# MIPEP Mitochondrial intermediate peptidase, Homo sapiens (entries 1 to 210 of 632)

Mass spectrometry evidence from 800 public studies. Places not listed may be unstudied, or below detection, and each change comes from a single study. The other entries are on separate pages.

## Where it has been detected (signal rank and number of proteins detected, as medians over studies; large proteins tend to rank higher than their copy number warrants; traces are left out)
* pelvis bone marrow — no. 350 of 5500 (1 study)
* skull bone marrow — no. 320 of 4300 (1 study)
* vertebra — no. 370 of 5700 (1 study)
* pelvis — no. 590 of 5400 (1 study)
* skull — no. 620 of 5100 (1 study)
* vertebra bone marrow — no. 640 of 5400 (1 study)
* endothelial colony forming cells — no. 860 of 8300 (1 study)
* RCC4 cells — no. 770 of 6300 (1 study)
* N/TERT-1 keratinocytes — no. 820 of 6900 (1 study)
* OV231 cells — no. 860 of 7200 (1 study)
* SW1463 cells — no. 1100 of 8600 (1 study)
* prostate cancer organoids — no. 1100 of 7100 (1 study)
* valve interstitial cells — no. 1100 of 7600 (1 study)
* proximal tubular epithelial cells — no. 1000 of 6400 (1 study)
* SNU-C5 cells (Homo sapiens with Escherichia coli) — no. 1300 of 9100 (1 study)
* kidney tubulointerstitium — no. 1100 of 6800 (1 study)
* prostate tumor orthograft (Homo sapiens with Mus musculus) — no. 740 of 3000 (1 study)
* heart left ventricle — no. 1000 of 5500 (3 studies, 800 to 1700)
* kidney tubules — no. 990 of 5000 (1 study)
* SNU-C5 cells — no. 1300 of 8000 (1 study)
* ovarian clear cell carcinoma cells — no. 1100 of 6100 (1 study)
* LS180 cells — no. 1600 of 11000 (1 study)
* GSC456 glioblastoma stem cells — no. 1300 of 7000 (1 study)
* KM12SM cells — no. 1300 of 6700 (1 study)
* D283 Med cells — no. 1600 of 9600 (1 study)
* left ventricle — no. 1300 of 5000 (5 studies, 460 to 1900)
* 293T cells (Homo sapiens with Severe acute respiratory syndrome coronavirus 2) — no. 1500 of 7600 (1 study)
* right atrium — no. 1300 of 5200 (2 studies, 1000 to 1600)
* mammary epithelial and breast cancer cell lines — no. 1200 of 4300 (1 study)
* A549 cells (Homo sapiens with Simian adenovirus Y25 with Severe acute respiratory syndrome coronavirus 2) — no. 1500 of 6400 (1 study)
* umbilical vein endothelial cells — no. 1400 of 5900 (3 studies, 930 to 2100)
* Huh7 cells (Homo sapiens with Severe acute respiratory syndrome coronavirus 2) — no. 1600 of 7600 (1 study)
* Huh7 cells (Homo sapiens with MERS coronavirus) — no. 1500 of 6900 (1 study)
* T2 cells — no. 1300 of 4700 (1 study)
* K029A cells — no. 1500 of 6600 (1 study)
* KM12C cells — no. 1500 of 6800 (1 study)
* PEO1 cells — no. 1500 of 6300 (1 study)
* KM12L4a cells — no. 1400 of 5600 (1 study)
* kidney tubular epithelial cells — no. 1800 of 9200 (1 study)
* OMM2.5 cells — no. 1100 of 3400 (1 study)
* LNCaP AI cells — no. 1600 of 6700 (1 study)
* A549-hACE2 cells — no. 1600 of 6700 (1 study)
* bone marrow mesenchymal stem cells — no. 1400 of 5500 (2 studies, 300 to 2600)
* colon cancer cells — no. 1500 of 6100 (1 study)
* RT-112 cells — no. 990 of 2600 (1 study)
* 293T cells — no. 1400 of 5400 (2 studies, 1300 to 1500)
* A549-hACE2 cells (Homo sapiens with Severe acute respiratory syndrome coronavirus 2) — no. 1600 of 6700 (1 study)
* KYSE-270 cells — no. 1800 of 8300 (1 study)
* BT12 cells — no. 960 of 2400 (1 study)
* SU.86.86 cells — no. 1800 of 7900 (1 study)
* Huh7 cells (Homo sapiens with Dengue virus) — no. 860 of 1800 (1 study)
* Huh7 cells (Homo sapiens with Poliovirus) — no. 860 of 1800 (1 study)
* embryonic stem cells — no. 1700 of 7200 (5 studies, 1400 to 3400)
* A-498 cells — no. 1800 of 7400 (1 study)
* cholangiocytes — no. 1800 of 7500 (1 study)
* PLB-985 cells — no. 1600 of 5900 (1 study)
* breast tumor — no. 1500 of 4900 (3 studies, 840 to 3200)
* lymphoma cell lines — no. 2000 of 9100 (1 study)
* patient-derived tumoroids — no. 1700 of 6600 (1 study)
* cultured breast cell line — no. 1800 of 6900 (1 study)
* WM239A cells — no. 1800 of 7200 (1 study)
* cancer cell lines — no. 1800 of 6900 (2 studies, 1500 to 2100)
* activated CD4+ T cells — no. 1300 of 3400 (1 study)
* SK-MEL-28 cells — no. 1800 of 7000 (2 studies, 1700 to 2000)
* induced regulatory T cells — no. 1300 of 3500 (1 study)
* nasal epithelium ALI culture — no. 1400 of 4300 (1 study)
* left atrium — no. 1600 of 5300 (1 study)
* MCF7 and T47D cells — no. 1900 of 7400 (1 study)
* RKO cells — no. 1600 of 5600 (8 studies, middle half 1500 to 2000)
* occipital artery — no. 1400 of 4200 (1 study)
* gastric cancer cell lines — no. 1900 of 7500 (1 study)
* HBLAK cells — no. 1100 of 2400 (1 study)
* A549 cells (Homo sapiens with Human adenovirus C serotype 5) — no. 1700 of 5600 (1 study)
* GP2d cells — no. 1800 of 6200 (1 study)
* MCF10A cells — no. 1700 of 6000 (8 studies, middle half 1600 to 1800)
* mesangial cells — no. 1900 of 6800 (1 study)
* colorectal cancer organoids — no. 1800 of 6200 (3 studies, 920 to 2600)
* AsPC-1 cells — no. 1700 of 5300 (2 studies, 1400 to 2000)
* U-87 MG cells — no. 2000 of 7400 (3 studies, 1100 to 2700)
* Caco-2 cells (Homo sapiens with Severe acute respiratory syndrome coronavirus 2) — no. 1600 of 5100 (4 studies, 1500 to 1800)
* Calu-3 cells — no. 2000 of 7400 (2 studies, 1200 to 2800)
* UPMM3 cells — no. 1300 of 3200 (1 study)
* cultured cancer cells — no. 2100 of 8300 (1 study)
* melanoma — no. 2000 of 7400 (2 studies, 1200 to 2800)
* Calu-3 cells (Homo sapiens with Severe acute respiratory syndrome coronavirus 2) — no. 2000 of 7400 (4 studies, 1400 to 2800)
* LS1034 cells — no. 2100 of 7900 (1 study)
* OECM-1 cells — no. 1900 of 6700 (1 study)
* HFFF-TERT fibroblasts (Homo sapiens with Human betaherpesvirus 5) — no. 1900 of 7000 (2 studies, 1600 to 2300)
* NCM460 cells — no. 860 of 1300 (1 study)
* NCI-H660 cells — no. 2300 of 9500 (1 study)
* 1BR3-hTERT cells — no. 2000 of 7400 (1 study)
* OV81.2 cells — no. 2000 of 7200 (1 study)
* OVCAR-8 cells — no. 1800 of 6000 (1 study)
* Huh7 cells (Homo sapiens with Zika virus) — no. 1000 of 1800 (1 study)
* Ishikawa cells — no. 1700 of 5400 (2 studies, 1500 to 2000)
* pancreatic islets — no. 1600 of 4700 (1 study)
* BT-20 cells — no. 1900 of 6000 (2 studies, 1300 to 2400)
* temporal lobe — no. 1500 of 3800 (1 study)
* OVCAR-3 cells — no. 2300 of 8700 (2 studies, 1500 to 3100)
* MFM223 and MDA-MB-231 cells — no. 2000 of 6900 (1 study)
* A431 cells — no. 2200 of 7900 (3 studies, 1900 to 2800)
* UPMM2 cells — no. 1300 of 3000 (1 study)
* jejunal enteroids — no. 2000 of 6700 (1 study)
* MEL202 R625G-DEG cells — no. 2200 of 7900 (1 study)
* iPSC-derived cardiac cells — no. 2000 of 6800 (1 study)
* nasal epithelium ALI culture (Homo sapiens with Severe acute respiratory syndrome coronavirus 2) — no. 1600 of 4300 (1 study)
* WaGa cells (Homo sapiens with Merkel cell polyomavirus) — no. 1600 of 4200 (1 study)
* A549 cells (Homo sapiens with Influenza A virus) — no. 2300 of 8600 (3 studies, 2100 to 3100)
* hESC-derived organoids — no. 2100 of 7200 (1 study)
* colon organoids — no. 1800 of 5400 (2 studies, 1000 to 2600)
* RC-K8 cells — no. 2200 of 7800 (1 study)
* fibroblasts (Homo sapiens with Human betaherpesvirus 5) — no. 2100 of 6900 (1 study)
* PSN1 cells — no. 2400 of 8900 (1 study)
* PL-21 cells — no. 1900 of 5700 (1 study)
* ML-2 cells — no. 1900 of 5800 (1 study)
* IMR-90 cells — no. 2200 of 7500 (1 study)
* THP-1 macrophages (Homo sapiens with Vaccinia virus) — no. 2200 of 7200 (1 study)
* HT-29 cells — no. 2200 of 7100 (6 studies, 1200 to 2700)
* kidney cortex — no. 1700 of 4600 (2 studies, 1600 to 1900)
* LUHMES cells — no. 1800 of 4700 (2 studies, 1300 to 2200)
* SNU-423 cells — no. 2100 of 6600 (1 study)
* HL-60 cells — no. 1900 of 5500 (4 studies, 1100 to 2100)
* SIG-M5 cells — no. 2000 of 5800 (1 study)
* colorectal tumor — no. 1700 of 4000 (5 studies, 840 to 3300)
* UPMD2 cells — no. 1500 of 3200 (1 study)
* ascending colon — no. 1200 of 2300 (1 study)
* DLD-1 cells — no. 1700 of 4200 (8 studies, middle half 1500 to 2600)
* A549-ACE2 cells — no. 2000 of 5700 (3 studies, 1800 to 2700)
* OCI-AML3 cells — no. 1900 of 5100 (2 studies, 1200 to 2600)
* KM12 cells — no. 2000 of 5500 (2 studies, 450 to 3500)
* Caco-2 cells — no. 1800 of 4900 (6 studies, 1500 to 2000)
* dermal microvascular endothelial cells — no. 2200 of 6700 (2 studies, 2000 to 2400)
* 2-cell embryo — no. 2100 of 6100 (1 study)
* embryoid bodies — no. 2300 of 7200 (1 study)
* HT-1080 cells — no. 2400 of 8200 (3 studies, 2100 to 3300)
* subcutaneous adipose tissue — no. 1700 of 3900 (1 study)
* astrocytes — no. 2000 of 5600 (1 study)
* BT-474 cells — no. 2100 of 5800 (4 studies, 1500 to 3200)
* Huh7 cells (Homo sapiens with SARS coronavirus) — no. 2200 of 6500 (1 study)
* SW48 cells — no. 1600 of 3400 (1 study)
* A549-ACE2 cells (Homo sapiens with Severe acute respiratory syndrome coronavirus 2) — no. 2000 of 5700 (3 studies, 2000 to 2500)
* induced pluripotent stem cells — no. 2300 of 7500 (16 studies, middle half 1700 to 2600)
* NCI-H292 cells — no. 1200 of 2000 (1 study)
* Hep3B2.1-7 cells — no. 2200 of 6600 (1 study)
* primary hepatocytes — no. 2000 of 5400 (2 studies, 1200 to 2800)
* iPSC-derived endothelial cells — no. 2200 of 6700 (1 study)
* Huh7 cells — no. 2300 of 7300 (10 studies, middle half 1600 to 2800)
* 92-1 cells — no. 1500 of 2900 (1 study)
* LNCaP cells — no. 1900 of 5000 (8 studies, middle half 1700 to 2300)
* trophectoderm-like cells — no. 2600 of 8600 (1 study)
* Flp-In T-REx 293 cells — no. 2500 of 8300 (1 study)
* right ventricle myocardium — no. 1400 of 2600 (1 study)
* HK-2 cells — no. 1900 of 4600 (2 studies, 600 to 3200)
* SaOS-2 cells — no. 2000 of 5400 (2 studies, 1400 to 2700)
* OCI-AML2 cells — no. 2000 of 5200 (2 studies, 1900 to 2100)
* SKOV3-IP1 cells — no. 2200 of 6300 (1 study)
* foreskin fibroblasts — no. 2400 of 7200 (1 study)
* EOL-1 cells — no. 2100 of 5900 (1 study)
* enteroids — no. 2200 of 6300 (1 study)
* HAP1 cells — no. 2400 of 7100 (11 studies, middle half 1100 to 2600)
* HepG2 cells — no. 2300 of 6700 (17 studies, middle half 1700 to 2900)
* SW480 cells — no. 2300 of 6700 (8 studies, middle half 1600 to 2700)
* LS174T cells — no. 1900 of 4700 (2 studies, 1600 to 2300)
* A549 cells (Homo sapiens with Severe acute respiratory syndrome coronavirus 2) — no. 2200 of 6000 (2 studies, 1600 to 2800)
* HEK293T cells (Homo sapiens with Severe acute respiratory syndrome coronavirus 2) — no. 2000 of 5200 (1 study)
* prostate cancer cells — no. 2600 of 8400 (2 studies, 2100 to 3100)
* glioma stem cells — no. 2600 of 8500 (2 studies, 2000 to 3200)
* organotypic epidermis — no. 2300 of 6700 (1 study)
* OCI-Ly1 cells — no. 2500 of 7900 (1 study)
* HaCaT cells — no. 2400 of 7100 (4 studies, 1200 to 2700)
* temporal artery — no. 1900 of 4200 (1 study)
* SUM159PT cells — no. 2200 of 5600 (5 studies, 1200 to 4200)
* MIA PaCa-2 cells — no. 2300 of 6100 (7 studies, 1700 to 3400)
* OCI-AML5 cells — no. 2200 of 5900 (1 study)
* SD-1 cells — no. 2200 of 5700 (1 study)
* mesenchymal stem cells — no. 2500 of 7200 (2 studies, 1300 to 3600)
* RPMI-8226 cells — no. 2300 of 6200 (2 studies, 1600 to 2900)
* left atrial appendage — no. 1400 of 2200 (1 study)
* skin tumor — no. 2300 of 6500 (1 study)
* SNU-387 cells — no. 2300 of 6300 (2 studies, 1900 to 2800)
* HPAC cells — no. 2300 of 6100 (1 study)
* SW620 cells — no. 2400 of 6500 (5 studies, 1500 to 2800)
* kidney — no. 1800 of 3900 (5 studies, 1300 to 2000)
* retinal pigment epithelium — no. 2500 of 7100 (1 study)
* interventricular septum — no. 2200 of 5400 (1 study)
* LGG275 astrocytoma cells — no. 2200 of 5300 (1 study)
* astrocytes (Homo sapiens with Severe acute respiratory syndrome coronavirus 2) — no. 2200 of 5600 (1 study)
* A549 cells — no. 2400 of 6500 (23 studies, middle half 1800 to 2500)
* astrocytes (Homo sapiens with Human immunodeficiency virus 1 with Severe acute respiratory syndrome coronavirus 2) — no. 2200 of 5600 (1 study)
* HCT116 cells — no. 2300 of 5800 (27 studies, middle half 1700 to 2400)
* Hs 578T cells — no. 2300 of 5800 (1 study)
* Merkel cell carcinoma xenograft tumor (Homo sapiens with Mus musculus) — no. 3100 of 11000 (1 study)
* SF188 cells — no. 1600 of 2800 (1 study)
* SW480 and SW620 cells — no. 1800 of 3700 (1 study)
* liver spheroids — no. 2300 of 5900 (1 study)
* HFFF2 cells (Homo sapiens with Human betaherpesvirus 5) — no. 2500 of 6800 (1 study)
* iPSC-derived macrophages — no. 2200 of 5300 (3 studies, 2100 to 2800)
* JHOC-5 cells — no. 2500 of 6900 (2 studies)
* SK-N-SH cells — no. 1700 of 3300 (1 study)
* NALM-6 cells — no. 2700 of 8100 (1 study)
* A2780 cells — no. 2600 of 7300 (3 studies, 2200 to 3300)
* KG-1 cells — no. 2400 of 6000 (1 study)
* OVSAHO cells — no. 2200 of 5000 (1 study)
* iPSC-derived astrocytes — no. 2500 of 6800 (4 studies, 1000 to 4100)
* prefrontal cortex — no. 2800 of 8500 (1 study)
* HEK293 cells — no. 2600 of 6900 (35 studies, middle half 1900 to 3000)
* left ventricle myocardium — no. 1600 of 2700 (2 studies, 1300 to 1900)
* renal proximal tubular epithelial cells — no. 2700 of 7500 (1 study)
* colon mucosa — no. 2200 of 4900 (1 study)
* KURAMOCHI cells — no. 2200 of 5100 (1 study)